Rattus norvegicus Ppp2r3a (Protein phosphatase 2, regulatory subunit B'', alpha)

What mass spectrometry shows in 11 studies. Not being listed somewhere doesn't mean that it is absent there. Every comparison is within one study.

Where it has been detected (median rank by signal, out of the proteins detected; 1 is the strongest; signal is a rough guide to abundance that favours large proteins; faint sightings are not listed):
- heart	no. 1900 of 5500 (4 studies, 1600 to 2000)
- heart left ventricle	no. 1500 of 3300 (2 studies, 1300 to 1800)
- right atrium	no. 2200 of 5700 (1 study)
- left atrium	no. 2300 of 5600 (1 study)
- left ventricle	no. 2400 of 5400 (1 study)
- right ventricle	no. 2500 of 5300 (1 study)
- cardiomyocytes	no. 2700 of 4200 (2 studies, 1800 to 3700)
- INS-1E cells	no. 4400 of 10000 (1 study)

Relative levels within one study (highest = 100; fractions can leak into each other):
- fractions of INS-1E cells: cytoplasm 100, whole 40, nucleus 29

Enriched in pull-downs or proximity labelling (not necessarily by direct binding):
- UV crosslinking vs no UV, after pacSph labelling, in streptavidin pull-downs of pacSph-labelled sphingolipid-protein complexes from Sgpl1-knockout rat Ins1E cells: 3.3x (n=4, technical repeats)

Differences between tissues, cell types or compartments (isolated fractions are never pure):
- cardiac fibroblasts vs cardiomyocytes, in Rattus norvegicus: quantified only in cardiomyocytes (n=3)
- cytoplasm vs total lysate, in Rattus norvegicus INS-1E cells: 1.8x higher (n=3)